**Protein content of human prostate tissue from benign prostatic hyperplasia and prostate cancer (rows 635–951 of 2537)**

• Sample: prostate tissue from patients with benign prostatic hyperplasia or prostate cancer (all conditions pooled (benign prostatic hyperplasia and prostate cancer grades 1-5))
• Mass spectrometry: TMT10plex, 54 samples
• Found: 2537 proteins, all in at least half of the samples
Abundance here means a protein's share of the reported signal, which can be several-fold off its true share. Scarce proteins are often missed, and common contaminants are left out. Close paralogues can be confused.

Rank	Gene	Protein name	Abundance (%)
635	VASP	Vasodilator-stimulated phosphoprotein	0.032
636	EIF4H	Eukaryotic translation initiation factor 4H	0.032
637	ENO2	Gamma-enolase	0.031
638	TNXB	Tenascin-X	0.031
639	FMOD	Fibromodulin	0.031
640	RAB14	Ras-related protein Rab-14	0.031
641	LIMS2	LIM and senescent cell antigen-like-containing domain protein 2	0.031
642	LYPLA1	Acyl-protein thioesterase 1	0.031
643	TXNDC17	Thioredoxin domain-containing protein 17	0.031
644	MAPRE1	Microtubule-associated protein RP/EB family member 1	0.031
645	MYDGF	Myeloid-derived growth factor	0.031
646	COX6B1	Cytochrome c oxidase subunit 6B1	0.031
647	UBE2V1	Ubiquitin-conjugating enzyme E2 variant 1	0.031
648	CAPN2	Calpain-2 catalytic subunit	0.031
649	EPHX1	Epoxide hydrolase 1	0.031
650	S100A4	Protein S100-A4	0.031
651	RPL23A	Large ribosomal subunit protein uL23	0.03
652	AIFM1	Apoptosis-inducing factor 1, mitochondrial	0.03
653	SRSF2	Serine/arginine-rich splicing factor 2	0.03
654	AFM	Afamin	0.03
655	GATD3	Glutamine amidotransferase-like class 1 domain-containing protein 3, mitochondrial	0.03
656	RNASET2	Ribonuclease T2	0.03
657	RPL6	Large ribosomal subunit protein eL6	0.03
658	RTRAF	RNA transcription, translation and transport factor protein	0.03
659	DSG2	Desmoglein-2	0.029
660	SKP1	S-phase kinase-associated protein 1	0.029
661	CYCS	Cytochrome c	0.029
662	SGSH	N-sulphoglucosamine sulphohydrolase	0.029
663	TMOD3	Tropomodulin-3	0.029
664	SERPINH1	Serpin H1	0.029
665	CDC42	Cell division control protein 42 homolog	0.029
666	ZNF185	Zinc finger protein 185	0.029
667	DYNLL2	Dynein light chain 2, cytoplasmic	0.029
668	NEXN	Nexilin	0.029
669	NDUFS3	NADH dehydrogenase [ubiquinone] iron-sulfur protein 3, mitochondrial	0.029
670	MCAM	Cell surface glycoprotein MUC18	0.029
671	TPP1	Tripeptidyl-peptidase 1	0.029
672	EIF3A	Eukaryotic translation initiation factor 3 subunit A	0.029
673	PGRMC1	Membrane-associated progesterone receptor component 1	0.029
674	SARS1	Serine--tRNA ligase, cytoplasmic	0.029
675	LRRC47	Leucine-rich repeat-containing protein 47	0.029
676	LANCL1	Glutathione S-transferase LANCL1	0.029
677	RALY	RNA-binding protein Raly	0.029
678	RDX	Radixin	0.029
679	SRP9	Signal recognition particle 9 kDa protein	0.028
680	ABHD14B	Putative protein-lysine deacylase ABHD14B	0.028
681	RPL11	Large ribosomal subunit protein uL5	0.028
682	PSMD2	26S proteasome non-ATPase regulatory subunit 2	0.028
683	CDH1	Cadherin-1	0.028
684	EFEMP1	EGF-containing fibulin-like extracellular matrix protein 1	0.028
685	ATP5PF	ATP synthase peripheral stalk subunit F6, mitochondrial	0.028
686	PLIN3	Perilipin-3	0.028
687	VAT1	Synaptic vesicle membrane protein VAT-1 homolog	0.028
688	STOML2	Stomatin-like protein 2, mitochondrial	0.028
689	PRKAR1A	cAMP-dependent protein kinase type I-alpha regulatory subunit	0.028
690	BLVRB	Flavin reductase (NADPH)	0.028
691	PPP1R7	Protein phosphatase 1 regulatory subunit 7	0.028
692	TKFC	Triokinase/FMN cyclase	0.028
693	RAC1/RAC3	Ras-related C3 botulinum toxin substrate 1	0.028
694	VAPA	Vesicle-associated membrane protein-associated protein A	0.028
695	AKR7A2	Aflatoxin B1 aldehyde reductase member 2	0.028
696	SET/SETSIP	Protein SET	0.028
697	C9	Complement component C9	0.028
698	NDUFV1	NADH dehydrogenase [ubiquinone] flavoprotein 1, mitochondrial	0.027
699	CRK	Adapter molecule crk	0.027
700	MARCKS	Myristoylated alanine-rich C-kinase substrate	0.027
701	APOC3	Apolipoprotein C-III	0.027
702	SUCLA2	Succinate--CoA ligase [ADP-forming] subunit beta, mitochondrial	0.027
703	BCAP31	B-cell receptor-associated protein 31	0.027
704	GPX1	Glutathione peroxidase 1	0.027
705	SF3B2	Splicing factor 3B subunit 2	0.027
706	LHPP	Phospholysine phosphohistidine inorganic pyrophosphate phosphatase	0.027
707	RRAS	Ras-related protein R-Ras	0.027
708	PRPF19	Pre-mRNA-processing factor 19	0.027
709	ERGIC1	Endoplasmic reticulum-Golgi intermediate compartment protein 1	0.027
710	TBCA	Tubulin-specific chaperone A	0.027
711	CKAP4	Cytoskeleton-associated protein 4	0.027
712	LYZ	Lysozyme C	0.027
713	PDCD4	Programmed cell death protein 4	0.027
714	LDB3	LIM domain-binding protein 3	0.027
715	G6PD	Glucose-6-phosphate 1-dehydrogenase	0.027
716	PDXDC1	Pyridoxal-dependent decarboxylase domain-containing protein 1	0.027
717	QARS1	Glutamine--tRNA ligase	0.027
718	TARDBP	TAR DNA-binding protein 43	0.027
719	SPR	Sepiapterin reductase	0.027
720	PLA2G2A	Phospholipase A2, membrane associated	0.027
721	CD9	CD9 antigen	0.027
722	HIBADH	3-hydroxyisobutyrate dehydrogenase, mitochondrial	0.027
723	GART	Trifunctional purine biosynthetic protein adenosine-3	0.026
724	FOLH1/FOLH1B	Glutamate carboxypeptidase 2	0.026
725	ECI1	Enoyl-CoA delta isomerase 1, mitochondrial	0.026
726	GOT1	Aspartate aminotransferase, cytoplasmic	0.026
727	CZIB	CXXC motif containing zinc binding protein	0.026
728	ALCAM	CD166 antigen	0.026
729	LIMA1	LIM domain and actin-binding protein 1	0.026
730	GYG1	Glycogenin-1	0.026
731	PFKM	ATP-dependent 6-phosphofructokinase, muscle type	0.026
732	GSTM1/GSTM4	Glutathione S-transferase Mu 1	0.026
733	NUCB2	Nucleobindin-2	0.026
734	CNBP	CCHC-type zinc finger nucleic acid binding protein	0.026
735	HNRNPDL	Heterogeneous nuclear ribonucleoprotein D-like	0.026
736	RPL10A	Large ribosomal subunit protein uL1	0.026
737	HNRNPAB	Heterogeneous nuclear ribonucleoprotein A/B	0.026
738	PPP1R12A	Protein phosphatase 1 regulatory subunit 12A	0.026
739	MYOF	Myoferlin	0.026
740	TUBA4A	Tubulin alpha-4A chain	0.025
741	CRYAB	Alpha-crystallin B chain	0.025
742	LTBP4	Latent-transforming growth factor beta-binding protein 4	0.025
743	ITIH4	Inter-alpha-trypsin inhibitor heavy chain H4	0.025
744	EPB41L2	Band 4.1-like protein 2	0.025
745	HINT1	Adenosine 5'-monophosphoramidase HINT1	0.025
746	SAMHD1	Deoxynucleoside triphosphate triphosphohydrolase SAMHD1	0.025
747	CNN2	Calponin-2	0.025
748	PSMD5	26S proteasome non-ATPase regulatory subunit 5	0.025
749	NARS1	Asparagine--tRNA ligase, cytoplasmic	0.025
750	AGT	Angiotensinogen	0.025
751	PDXK	Pyridoxal kinase	0.025
752	S100A9	Protein S100-A9	0.025
753	MAPK1	Mitogen-activated protein kinase 1	0.025
754	RPS16	Small ribosomal subunit protein uS9	0.025
755	SNTB2	Beta-2-syntrophin	0.025
756	AHCYL1	S-adenosylhomocysteine hydrolase-like protein 1	0.025
757	HLA-B	HLA class I histocompatibility antigen, B alpha chain	0.025
758	ACADSB	Short/branched chain specific acyl-CoA dehydrogenase, mitochondrial	0.024
759	PTMS	Parathymosin	0.024
760	VPS35	Vacuolar protein sorting-associated protein 35	0.024
761	EPPK1	Epiplakin	0.024
762	RPS15A	Small ribosomal subunit protein uS8	0.024
763	DPP7	Dipeptidyl peptidase 2	0.024
764	RPL9	Large ribosomal subunit protein uL6	0.024
765	PSMC3	26S proteasome regulatory subunit 6A	0.024
766	GSTM3	Glutathione S-transferase Mu 3	0.024
767	IGHA2	Immunoglobulin heavy constant alpha 2	0.024
768	TUBA1C	Tubulin alpha-1C chain	0.024
769	CDC37	Hsp90 co-chaperone Cdc37	0.024
770	BLVRA	Biliverdin reductase A	0.024
771	EWSR1	RNA-binding protein EWS	0.024
772	AKR1B1	Aldo-keto reductase family 1 member B1	0.024
773	U2AF2	Splicing factor U2AF 65 kDa subunit	0.024
774	NIPSNAP2	Protein NipSnap homolog 2	0.024
775	SRP14	Signal recognition particle 14 kDa protein	0.024
776	DBT	Lipoamide acyltransferase component of branched-chain alpha-keto acid dehydrogenase complex, mitochondrial	0.024
777	RPL7	Large ribosomal subunit protein uL30	0.024
778	OXCT1	Succinyl-CoA:3-ketoacid coenzyme A transferase 1, mitochondrial	0.024
779	OGDH	2-oxoglutarate dehydrogenase complex component E1	0.024
780	CSTB	Cystatin-B	0.024
781	TJP1	Tight junction protein 1	0.024
782	CA2	Carbonic anhydrase 2	0.023
783	DYNC1I2	Cytoplasmic dynein 1 intermediate chain 2	0.023
784	TIMP1	Metalloproteinase inhibitor 1	0.023
785	CPQ	Carboxypeptidase Q	0.023
786	FSTL1	Follistatin-related protein 1	0.023
787	TMSB10	Thymosin beta-10	0.023
788	ARPC4	Actin-related protein 2/3 complex subunit 4	0.023
789	NUDT4	Diphosphoinositol polyphosphate phosphohydrolase 2	0.023
790	SBDS	Ribosome maturation protein SBDS	0.023
791	DBI	Acyl-CoA-binding protein	0.023
792	GUSB	Beta-glucuronidase	0.023
793	CSRP2	Cysteine and glycine-rich protein 2	0.023
794	OLFML3	Olfactomedin-like protein 3	0.023
795	MPO	Myeloperoxidase	0.023
796	FABP3	Fatty acid-binding protein, heart	0.023
797	SNX3	Sorting nexin-3	0.023
798	DARS1	Aspartate--tRNA ligase, cytoplasmic	0.023
799	HIBCH	3-hydroxyisobutyryl-CoA hydrolase, mitochondrial	0.023
800	HEBP1	Heme-binding protein 1	0.023
801	RPL14	Large ribosomal subunit protein eL14	0.023
802	RAB27B	Ras-related protein Rab-27B	0.023
803	CHCHD3	MICOS complex subunit MIC19	0.023
804	KLK11	Kallikrein-11	0.023
805	PCYOX1	Prenylcysteine oxidase 1	0.023
806	LUC7L2	Putative RNA-binding protein Luc7-like 2	0.022
807	SAFB	Scaffold attachment factor B1	0.022
808	MT1E	Metallothionein-1E	0.022
809	ACADM	Medium-chain specific acyl-CoA dehydrogenase, mitochondrial	0.022
810	GPD1L	Glycerol-3-phosphate dehydrogenase 1-like protein	0.022
811	AK4	Adenylate kinase 4, mitochondrial	0.022
812	HSPB6	Heat shock protein beta-6	0.022
813	PCCA	Propionyl-CoA carboxylase alpha chain, mitochondrial	0.022
814	AIMP1	Aminoacyl tRNA synthase complex-interacting multifunctional protein 1	0.022
815	FUBP1	Far upstream element-binding protein 1	0.022
816	ACAA2	3-ketoacyl-CoA thiolase, mitochondrial	0.022
817	U2AF1/U2AF1L4	Splicing factor U2AF 35 kDa subunit	0.022
818	UBE2M	NEDD8-conjugating enzyme Ubc12	0.022
819	AP2A1	AP-2 complex subunit alpha-1	0.022
820	RAD23B	UV excision repair protein RAD23 homolog B	0.022
821	RPS6	Small ribosomal subunit protein eS6	0.022
822	ACIN1	Apoptotic chromatin condensation inducer in the nucleus	0.022
823	ARG2	Arginase-2, mitochondrial	0.022
824	RPLP1	Large ribosomal subunit protein P1	0.022
825	PITPNA	Phosphatidylinositol transfer protein alpha isoform	0.022
826	DCTN1	Dynactin subunit 1	0.022
827	APMAP	Adipocyte plasma membrane-associated protein	0.022
828	SRSF3	Serine/arginine-rich splicing factor 3	0.022
829	AP2B1	AP-2 complex subunit beta	0.022
830	GLIPR2	Golgi-associated plant pathogenesis-related protein 1	0.022
831	EIF4A3	Eukaryotic initiation factor 4A-III	0.022
832	NOLC1	Nucleolar and coiled-body phosphoprotein 1	0.022
833	HDHD2	Haloacid dehalogenase-like hydrolase domain-containing protein 2	0.022
834	APOD	Apolipoprotein D	0.022
835	PRPH	Peripherin	0.021
836	PSMD11	26S proteasome non-ATPase regulatory subunit 11	0.021
837	MAOB	Amine oxidase [flavin-containing] B	0.021
838	COPE	Coatomer subunit epsilon	0.021
839	NAP1L4	Nucleosome assembly protein 1-like 4	0.021
840	RANBP1	Ran-specific GTPase-activating protein	0.021
841	SQOR	Sulfide:quinone oxidoreductase, mitochondrial	0.021
842	FUS	RNA-binding protein FUS	0.021
843	KHDRBS1	KH domain-containing, RNA-binding, signal transduction-associated protein 1	0.021
844	DNAJB1	DnaJ homolog subfamily B member 1	0.021
845	PUF60	Poly(U)-binding-splicing factor PUF60	0.021
846	COL4A2	Collagen alpha-2(IV) chain	0.021
847	CTBS	Di-N-acetylchitobiase	0.021
848	CCAR2	Cell cycle and apoptosis regulator protein 2	0.021
849	IMPDH2	Inosine-5'-monophosphate dehydrogenase 2	0.021
850	TOLLIP	Toll-interacting protein	0.021
851	H1-5	Histone H1.5	0.021
852	COPS4	COP9 signalosome complex subunit 4	0.021
853	PSMD3	26S proteasome non-ATPase regulatory subunit 3	0.021
854	ACAD8	Isobutyryl-CoA dehydrogenase, mitochondrial	0.021
855	LRRC59	Leucine-rich repeat-containing protein 59	0.021
856	GRB2	Growth factor receptor-bound protein 2	0.021
857	ITGA7	Integrin alpha-7	0.021
858	PM20D2	Xaa-Arg dipeptidase	0.021
859	SNU13	NHP2-like protein 1	0.02
860	FBLIM1	Filamin-binding LIM protein 1	0.02
861	RAB5C	Ras-related protein Rab-5C	0.02
862	HMGCL	Hydroxymethylglutaryl-CoA lyase, mitochondrial	0.02
863	MYH14	Myosin-14	0.02
864	TXNRD1	Thioredoxin reductase 1, cytoplasmic	0.02
865	TBCB	Tubulin-folding cofactor B	0.02
866	GNS	N-acetylglucosamine-6-sulfatase	0.02
867	FBLN5	Fibulin-5	0.02
868	CISD1	CDGSH iron-sulfur domain-containing protein 1	0.02
869	ALDH3A2	Aldehyde dehydrogenase family 3 member A2	0.02
870	ENTPD5	Nucleoside diphosphate phosphatase ENTPD5	0.02
871	IARS2	Isoleucine--tRNA ligase, mitochondrial	0.02
872	ARPC1B	Actin-related protein 2/3 complex subunit 1B	0.02
873	RPL3	Large ribosomal subunit protein uL3	0.02
874	EIF3B	Eukaryotic translation initiation factor 3 subunit B	0.02
875	NDUFA4	Cytochrome c oxidase subunit NDUFA4	0.02
876	ILF2	Interleukin enhancer-binding factor 2	0.02
877	THYN1	Thymocyte nuclear protein 1	0.02
878	APOB	Apolipoprotein B-100	0.02
879	AP1B1	AP-1 complex subunit beta-1	0.02
880	MTHFD1	C-1-tetrahydrofolate synthase, cytoplasmic	0.02
881	IDH3B	Isocitrate dehydrogenase [NAD] subunit beta, mitochondrial	0.02
882	TOMM70	Mitochondrial import receptor subunit TOM70	0.02
883	STRAP	Serine-threonine kinase receptor-associated protein	0.02
884	PSMD14	26S proteasome non-ATPase regulatory subunit 14	0.02
885	COL2A1	Collagen alpha-1(II) chain	0.02
886	ABAT	4-aminobutyrate aminotransferase, mitochondrial	0.02
887	CRIP2	Cysteine-rich protein 2	0.02
888	CAVIN2	Caveolae-associated protein 2	0.019
889	RARS1	Arginine--tRNA ligase, cytoplasmic	0.019
890	LGMN	Legumain	0.019
891	CRYM	Ketimine reductase mu-crystallin	0.019
892	IGKV2-28/IGKV2-40/IGKV2D-28/…	Immunoglobulin kappa variable 2-28	0.019
893	GLRX	Glutaredoxin-1	0.019
894	GMPPA	Mannose-1-phosphate guanylyltransferase regulatory subunit alpha	0.019
895	HNRNPH2	Heterogeneous nuclear ribonucleoprotein H2	0.019
896	SBSPON	Somatomedin-B and thrombospondin type-1 domain-containing protein	0.019
897	RPS13	Small ribosomal subunit protein uS15	0.019
898	GSTT1	Glutathione S-transferase theta-1	0.019
899	SCRN1	Secernin-1	0.019
900	CD81	CD81 antigen	0.019
901	ARPC5L	Actin-related protein 2/3 complex subunit 5-like protein	0.019
902	MPST	3-mercaptopyruvate sulfurtransferase	0.019
903	GMPPB	Mannose-1-phosphate guanylyltransferase catalytic subunit beta	0.019
904	PTPA	Serine/threonine-protein phosphatase 2A activator	0.019
905	SCARB2	Lysosome membrane protein 2	0.019
906	PCBD1	Pterin-4-alpha-carbinolamine dehydratase	0.019
907	PSMB4	Proteasome subunit beta type-4	0.019
908	KCTD12	BTB/POZ domain-containing protein KCTD12	0.018
909	ATP5MG	ATP synthase F(0) complex subunit g, mitochondrial	0.018
910	PSMB6	Proteasome subunit beta type-6	0.018
911	PSMD13	26S proteasome non-ATPase regulatory subunit 13	0.018
912	RPS8	Small ribosomal subunit protein eS8	0.018
913	CLTA	Clathrin light chain A	0.018
914	H1-10	Histone H1.10	0.018
915	MTPN	Myotrophin	0.018
916	COX7A2	Cytochrome c oxidase subunit 7A2, mitochondrial	0.018
917	FBL	rRNA 2'-O-methyltransferase fibrillarin	0.018
918	ITGA1	Integrin alpha-1	0.018
919	RAB3B	Ras-related protein Rab-3B	0.018
920	MTAP	S-methyl-5'-thioadenosine phosphorylase	0.018
921	KARS1	Lysine--tRNA ligase	0.018
922	PCP4	Calmodulin regulator protein PCP4	0.018
923	GGT5	Glutathione hydrolase 5 proenzyme	0.018
924	TWF1	Twinfilin-1	0.018
925	NDUFA2	NADH dehydrogenase [ubiquinone] 1 alpha subcomplex subunit 2	0.018
926	LRP1	Prolow-density lipoprotein receptor-related protein 1	0.018
927	SEC24C	Protein transport protein Sec24C	0.018
928	NDUFA8	NADH dehydrogenase [ubiquinone] 1 alpha subcomplex subunit 8	0.018
929	CRAT	Carnitine O-acetyltransferase	0.018
930	SNRPG/SNRPGP15	Small nuclear ribonucleoprotein G	0.018
931	RPS7	Small ribosomal subunit protein eS7	0.018
932	LAMP1	Lysosome-associated membrane glycoprotein 1	0.018
933	SLMAP	Sarcolemmal membrane-associated protein	0.018
934	ELAVL1	ELAV-like protein 1	0.018
935	PPP2CB	Serine/threonine-protein phosphatase 2A catalytic subunit beta isoform	0.018
936	HARS1	Histidine--tRNA ligase, cytoplasmic	0.018
937	NAGK	N-acetyl-D-glucosamine kinase	0.018
938	UBE2I	SUMO-conjugating enzyme UBC9	0.018
939	CST3	Cystatin-C	0.018
940	PML	Protein PML	0.018
941	RPS9	Small ribosomal subunit protein uS4	0.018
942	PFN2	Profilin-2	0.018
943	C7	Complement component C7	0.018
944	PIGR	Polymeric immunoglobulin receptor	0.018
945	ARPC3	Actin-related protein 2/3 complex subunit 3	0.018
946	CD59	CD59 glycoprotein	0.018
947	SVIL	Supervillin	0.018
948	DNM2	Dynamin-2	0.018
949	NAP1L1	Nucleosome assembly protein 1-like 1	0.018
950	FARSB	Phenylalanine--tRNA ligase beta subunit	0.018
951	EIF2S2	Eukaryotic translation initiation factor 2 subunit 2	0.018